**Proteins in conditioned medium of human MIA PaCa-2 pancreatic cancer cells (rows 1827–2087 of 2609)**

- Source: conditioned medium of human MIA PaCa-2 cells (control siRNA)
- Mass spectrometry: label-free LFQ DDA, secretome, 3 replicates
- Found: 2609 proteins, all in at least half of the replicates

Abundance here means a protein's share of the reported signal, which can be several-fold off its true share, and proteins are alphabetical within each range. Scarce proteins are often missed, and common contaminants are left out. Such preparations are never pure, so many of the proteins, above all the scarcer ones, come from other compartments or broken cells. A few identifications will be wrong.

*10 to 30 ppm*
- ABHD11 [Q8NFV4]; usual location: mitochondrion
- ACAA2 [P42765]; usual location: mitochondrion
- ACACA [Q13085]; usual location: cytoplasm and cytosol
- ACAN [P16112]; usual location: secreted and extracellular space
- ACP1 [P24666]; usual location: cytoplasm
- ADA [P00813]; usual location: cell membrane and cell junction
- ADAMTSL1 [Q8N6G6]; usual location: secreted and extracellular space
- AHNAK2 [Q8IVF2]; usual location: nucleus
- AIDA [Q96BJ3]
- ANKFY1 [Q9P2R3]; usual location: cytoplasm and endosome membrane
- ANTXR1 [Q9H6X2]; usual location: cell membrane and cell projection
- ANXA11 [P50995]; usual location: cytoplasm and melanosome
- APLP1 [P51693]; usual location: cell membrane and cytoplasm
- APRT [P07741]; usual location: cytoplasm
- ARIH1 [Q9Y4X5]; usual location: cytoplasm and nucleus
- ARL3 [P36405]; usual location: Golgi and cytoplasm
- ARPC5L [Q9BPX5]; usual location: cytoplasm and cytoskeleton
- ASF1A [Q9Y294]; usual location: nucleus and chromosome
- ATG16L1 [Q676U5]; usual location: cytoplasm and preautophagosomal structure membrane
- ATG5 [Q9H1Y0]; usual location: cytoplasm and preautophagosomal structure membrane
- ATP6V1C1 [P21283]; usual location: cytoplasmic vesicle and secretory vesicle
- ATP6V1G1 [O75348]; usual location: apical cell membrane
- ATP6V1H [Q9UI12]; usual location: cytoplasmic vesicle and clathrin-coated vesicle membrane
- BAIAP2 [Q9UQB8]; usual location: cytoplasm and membrane
- BCAM [P50895]; usual location: cell membrane
- BCAS2 [O75934]; usual location: nucleus and nucleolus
- BRD4 [O60885]; usual location: nucleus and chromosome
- C11orf54 [Q9H0W9]; usual location: nucleus and cytoplasm
- C1GALT1C1 [Q96EU7]; usual location: membrane
- C1QTNF3 [Q9BXJ4]; usual location: secreted
- C1R [P00736]; usual location: secreted and cell surface
- C5orf22 [Q49AR2]
- CADM4 [Q8NFZ8]; usual location: membrane
- CASP3 [P42574]; usual location: cytoplasm
- CASP8 [Q14790]; usual location: cytoplasm and nucleus
- CC2D1A [Q6P1N0]; usual location: cytoplasm and nucleus
- CCDC25 [Q86WR0]; usual location: cell membrane and endomembrane system
- CCDC86 [Q9H6F5]; usual location: nucleus and chromosome
- CD276 [Q5ZPR3]; usual location: membrane
- CDK7 [P50613]; usual location: nucleus and cytoplasm
- CELSR2 [Q9HCU4]; usual location: cell membrane
- CEP170 [Q5SW79]; usual location: cytoplasm and cytoskeleton
- CFAP20 [Q9Y6A4]; usual location: nucleus and cytoplasm
- CHMP4B [Q9H444]; usual location: cytoplasm and cytosol
- CIRBP [Q14011]; usual location: nucleus and nucleoplasm
- COA4 [Q9NYJ1]; usual location: mitochondrion
- COPS7B [Q9H9Q2]; usual location: cytoplasm and nucleus
- CSNK2A2 [P19784]; usual location: nucleus and cytoplasm
- CTBP1 [Q13363]; usual location: cytoplasm and nucleus
- CTNNBL1 [Q8WYA6]; usual location: nucleus and cytoplasm
- CWC27 [Q6UX04]; usual location: nucleus
- CWF19L1 [Q69YN2]
- DCBLD1 [Q8N8Z6]; usual location: membrane
- DCPS [Q96C86]; usual location: cytoplasm and nucleus
- DDI2 [Q5TDH0]; usual location: cytoplasm and cytosol
- DDX19A/DDX19B [Q9NUU7]; usual location: cytoplasm and nucleus
- DERA [Q9Y315]; usual location: cytoplasm and cytoplasmic granule
- DIABLO [Q9NR28]; usual location: mitochondrion and cytoplasm
- DIS3 [Q9Y2L1]; usual location: cytoplasm and nucleus
- DRAP1 [Q14919]; usual location: nucleus
- DSC2 [Q02487]; usual location: cell membrane and cell junction
- ECH1 [Q13011]; usual location: mitochondrion and peroxisome
- ECI1 [P42126]; usual location: mitochondrion
- EFCAB14 [O75071]
- EIF2B1 [Q14232]; usual location: cytoplasm and cytosol
- EIF2B3 [Q9NR50]; usual location: cytoplasm and cytosol
- EIF2B5 [Q13144]; usual location: cytoplasm and cytosol
- ELAC2 [Q9BQ52]; usual location: mitochondrion and nucleus
- ELP2 [Q6IA86]; usual location: cytoplasm and nucleus
- EMG1 [Q92979]; usual location: nucleus and nucleolus
- EPN1 [Q9Y6I3]; usual location: cytoplasm and cell membrane
- EPS8L2 [Q9H6S3]; usual location: cytoplasm and cell projection
- ESYT2 [A0FGR8]; usual location: cell membrane and endoplasmic reticulum
- ETFB [P38117]; usual location: mitochondrion
- FAH [P16930]
- FAM20C [Q8IXL6]; usual location: Golgi and secreted
- FBXO22 [Q8NEZ5]; usual location: cytoplasm and nucleus
- FERMT1 [Q9BQL6]; usual location: cytoplasm and cytoskeleton
- FKBP9 [O95302]; usual location: endoplasmic reticulum
- FNTA [P49354]
- FSTL5 [Q8N475]; usual location: secreted
- FUBP3 [Q96I24]; usual location: nucleus
- FUCA1 [P04066]; usual location: lysosome
- FZD6 [O60353]; usual location: membrane and cell membrane
- FZD8 [Q9H461]; usual location: membrane and Golgi
- GALK2 [Q01415]
- GNAI3/GNAI1 [P08754]; usual location: cytoplasm and cell membrane
- GOLGA3 [Q08378]; usual location: cytoplasm and Golgi
- GORASP2 [Q9H8Y8]; usual location: Golgi and endoplasmic reticulum
- GRIA3 [P42263]; usual location: cell membrane and postsynaptic cell membrane
- GSK3A [P49840]
- GSPT2 [Q8IYD1]; usual location: cytoplasm
- HBS1L [Q9Y450]; usual location: cytoplasm
- HEXIM1 [O94992]; usual location: nucleus and cytoplasm
- HMOX1 [P09601]; usual location: endoplasmic reticulum
- HP1BP3 [Q5SSJ5]; usual location: nucleus and chromosome
- HRAS [P01112]; usual location: cell membrane and Golgi
- HS6ST1 [O60243]; usual location: membrane
- HSD17B4 [P51659]; usual location: peroxisome
- HSPA4L [O95757]; usual location: cytoplasm and nucleus
- IFNL3/IFNL2 [Q8IZI9]; usual location: secreted
- ILKAP [Q9H0C8]; usual location: cytoplasm
- INF2 [Q27J81]; usual location: cytoplasm and perinuclear region
- INTS13 [Q9NVM9]; usual location: nucleus and cytoplasm
- IRF3 [Q14653]; usual location: cytoplasm and nucleus
- ISOC1 [Q96CN7]
- ITFG1 [Q8TB96]; usual location: secreted and membrane
- IWS1 [Q96ST2]; usual location: nucleus
- JAG2 [Q9Y219]; usual location: membrane
- KCMF1 [Q9P0J7]; usual location: cytoplasm and late endosome
- KIFBP [Q96EK5]; usual location: cytoplasm and cytoskeleton
- KRAS [P01116]; usual location: cell membrane and endomembrane system
- LFNG [Q8NES3]; usual location: Golgi
- LIMS1 [P48059]; usual location: cell junction and focal adhesion
- LPP [Q93052]; usual location: nucleus and cytoplasm
- LRP1 [Q07954]; usual location: cell membrane and membrane
- LSM12 [Q3MHD2]; usual location: cytoplasm
- LYPLA2 [O95372]; usual location: cytoplasm
- MAPK14 [Q16539]; usual location: cytoplasm and nucleus
- MARCKS [P29966]; usual location: cell membrane and cytoplasm
- MAVS [Q7Z434]; usual location: mitochondrion and peroxisome
- MBNL1/MBNL2 [Q9NR56]; usual location: nucleus and cytoplasm
- MEGF8 [Q7Z7M0]; usual location: membrane
- MICB [Q29980]; usual location: cell membrane
- MRE11 [P49959]; usual location: nucleus and chromosome
- MRTO4 [Q9UKD2]; usual location: nucleus and nucleolus
- MSRA [Q9UJ68]; usual location: mitochondrion and cytoplasm
- MVB12A [Q96EY5]; usual location: cytoplasm and nucleus
- MYBBP1A [Q9BQG0]; usual location: cytoplasm and nucleus
- MYCBP [Q99417]; usual location: cytoplasm and nucleus
- MYLK [Q15746]; usual location: cytoplasm and cell projection
- NAGK [Q9UJ70]
- NCK1 [P16333]; usual location: cytoplasm and endoplasmic reticulum
- NCR3LG1 [Q68D85]; usual location: cell membrane
- NCSTN [Q92542]; usual location: membrane and cytoplasmic vesicle membrane
- NEK9 [Q8TD19]; usual location: cytoplasm and nucleus
- NEO1 [Q92859]; usual location: cell membrane
- NHLRC2 [Q8NBF2]; usual location: cytoplasm and cytosol
- NIP7 [Q9Y221]; usual location: nucleus and nucleolus
- NOC2L [Q9Y3T9]; usual location: nucleus and nucleoplasm
- NOL11 [Q9H8H0]; usual location: nucleus and nucleolus
- NOL3 [O60936]; usual location: nucleus and nucleolus
- NPEPL1 [Q8NDH3]
- NRP1 [O14786]; usual location: secreted and mitochondrion
- NSF [P46459]; usual location: cytoplasm
- NSUN2 [Q08J23]; usual location: nucleus and nucleolus
- NUDCD2 [Q8WVJ2]; usual location: chromosome and centromere
- NUDT9 [Q9BW91]; usual location: mitochondrion
- NUP37 [Q8NFH4]; usual location: chromosome and centromere
- OCRL [Q01968]; usual location: cytoplasmic vesicle and phagosome membrane
- OLFML2A [Q68BL7]; usual location: secreted
- OXSR1 [O95747]; usual location: cytoplasm
- P4HA1 [P13674]; usual location: endoplasmic reticulum
- P4HA2 [O15460]; usual location: endoplasmic reticulum
- PDE6D [O43924]; usual location: cytoplasm and cytosol
- PDGFB [P01127]; usual location: secreted
- PEA15 [Q15121]; usual location: cytoplasm
- PEF1 [Q9UBV8]; usual location: cytoplasm and endoplasmic reticulum
- PES1 [O00541]; usual location: nucleus and nucleolus
- PGRMC1 [O00264]; usual location: microsome membrane and smooth endoplasmic reticulum membrane
- PITRM1 [Q5JRX3]; usual location: mitochondrion
- PLCG1 [P19174]; usual location: cell projection and lamellipodium
- PLEKHB2 [Q96CS7]; usual location: recycling endosome membrane
- PML [P29590]; usual location: nucleus and nucleoplasm
- POGLUT3 [Q7Z4H8]; usual location: endoplasmic reticulum
- POLE3 [Q9NRF9]; usual location: nucleus
- POMP [Q9Y244]; usual location: cytoplasm and cytosol
- POSTN [Q15063]; usual location: Golgi and secreted
- PPIL4 [Q8WUA2]; usual location: nucleus
- PPP1R10 [Q96QC0]; usual location: nucleus and chromosome
- PPP1R12A [O14974]; usual location: cytoplasm and cytoskeleton
- PPP3CA [Q08209]; usual location: cytoplasm and cell membrane
- PPP4R2 [Q9NY27]; usual location: cytoplasm and cytoskeleton
- PPP6C [O00743]; usual location: mitochondrion and cytoplasm
- PRKACA [P17612]; usual location: cytoplasm and cell membrane
- PRMT3 [O60678]; usual location: cytoplasm and cytosol
- PRP4K [Q13523]; usual location: nucleus and chromosome
- PRRC1 [Q96M27]; usual location: Golgi and cytoplasm
- PSMG2 [Q969U7]; usual location: nucleus
- PTPRJ [Q12913]; usual location: cell membrane and cell projection
- PTRHD1 [Q6GMV3]
- PURA [Q00577]; usual location: nucleus
- PXN [P49023]; usual location: cytoplasm and cytoskeleton
- RAB3GAP1 [Q15042]; usual location: cytoplasm and endoplasmic reticulum
- RABGAP1 [Q9Y3P9]; usual location: cytoplasm and cytosol
- RABL6 [Q3YEC7]; usual location: cytoplasm and nucleus
- RAD21 [O60216]; usual location: nucleus and chromosome
- RBBP5 [Q15291]; usual location: nucleus
- RBBP9 [O75884]
- RBM22 [Q9NW64]; usual location: nucleus and cytoplasm
- RCOR1 [Q9UKL0]; usual location: nucleus
- RMDN3 [Q96TC7]; usual location: mitochondrion and cytoplasm
- RNF181 [Q9P0P0]
- RNMT [O43148]; usual location: nucleus
- ROBO4 [Q8WZ75]
- RPIA [P49247]
- RPL13A [P40429]; usual location: cytoplasm
- RPL15 [P61313]; usual location: cytoplasm
- RPN1 [P04843]; usual location: endoplasmic reticulum and melanosome
- RSF1 [Q96T23]; usual location: nucleus
- RTF1 [Q92541]; usual location: nucleus and nucleoplasm
- S100A12 [P80511]; usual location: secreted and cytoplasm
- SAFB2 [Q14151]; usual location: cytoplasm and nucleus
- SAP18 [O00422]; usual location: nucleus and cytoplasm
- SCG2 [P13521]; usual location: secreted
- SDF2 [Q99470]; usual location: secreted
- SDHA [P31040]; usual location: mitochondrion
- SEC23B [Q15437]; usual location: cytoplasmic vesicle and copii-coated vesicle membrane
- SEH1L [Q96EE3]; usual location: chromosome and centromere
- SF3B6 [Q9Y3B4]; usual location: nucleus
- SHC1 [P29353]; usual location: cytoplasm and cell junction
- SLTM [Q9NWH9]; usual location: nucleus
- SMAD4 [Q13485]; usual location: cytoplasm and nucleus
- SMARCA5 [O60264]; usual location: nucleus and chromosome
- SMYD5 [Q6GMV2]; usual location: cytoplasm
- SNRPA1 [P09661]; usual location: nucleus
- SORBS3 [O60504]; usual location: cell junction and cytoplasm
- SRP68 [Q9UHB9]; usual location: cytoplasm and nucleus
- SRP72 [O76094]; usual location: cytoplasm and endoplasmic reticulum
- SSU72 [Q9NP77]; usual location: nucleus and cytoplasm
- STAMBP [O95630]; usual location: nucleus and membrane
- STX6 [O43752]; usual location: Golgi and recycling endosome membrane
- STX8 [Q9UNK0]; usual location: membrane
- STXBP3 [O00186]; usual location: cytoplasm and cytosol
- TBC1D23 [Q9NUY8]; usual location: Golgi and cytoplasmic vesicle
- TBCC [Q15814]; usual location: cytoplasm
- TCEAL3/TCEAL5/TCEAL6 [Q969E4]; usual location: nucleus
- TERF2IP [Q9NYB0]; usual location: nucleus and cytoplasm
- THOC1 [Q96FV9]; usual location: nucleus and nucleoplasm
- THOC7 [Q6I9Y2]; usual location: cytoplasm and nucleus
- TK1 [P04183]; usual location: cytoplasm
- TNKS1BP1 [Q9C0C2]; usual location: nucleus and cytoplasm
- TNPO2 [O14787]; usual location: cytoplasm and nucleus
- TP53 [P04637]; usual location: cytoplasm and nucleus
- TRAP1 [Q12931]; usual location: mitochondrion
- TRMT1 [Q9NXH9]; usual location: mitochondrion and nucleus
- TRMT6 [Q9UJA5]; usual location: nucleus
- TSPAN14 [Q8NG11]; usual location: cell membrane
- TSPAN9 [O75954]; usual location: membrane
- TTYH3 [Q9C0H2]; usual location: cell membrane
- TXN2 [Q99757]; usual location: mitochondrion
- TXNDC9 [O14530]; usual location: cytoplasm and nucleus
- TYMS [P04818]; usual location: nucleus and cytoplasm
- U2SURP [O15042]; usual location: nucleus
- UBA6 [A0AVT1]
- UBE2A [P49459]; usual location: late endosome and lysosome
- UBE2C [O00762]
- UBE2E3/UBE2E2 [Q969T4]; usual location: nucleus and cytoplasm
- UBFD1 [O14562]
- UBL4A [P11441]; usual location: cytoplasm and cytosol
- UPF3B [Q9BZI7]; usual location: nucleus and cytoplasm
- USP11 [P51784]; usual location: nucleus and cytoplasm
- USP8 [P40818]; usual location: cytoplasm and nucleus
- UTP4 [Q969X6]; usual location: nucleus and nucleolus
- VCAN [P13611]; usual location: secreted and extracellular space
- VPS45 [Q9NRW7]; usual location: Golgi and endosome membrane
- VPS4B [O75351]; usual location: late endosome membrane
- WBP11 [Q9Y2W2]; usual location: nucleus and cytoplasm
- WDHD1 [O75717]; usual location: nucleus and nucleoplasm
- WDR18 [Q9BV38]; usual location: nucleus and nucleolus
- YLPM1 [P49750]; usual location: nucleus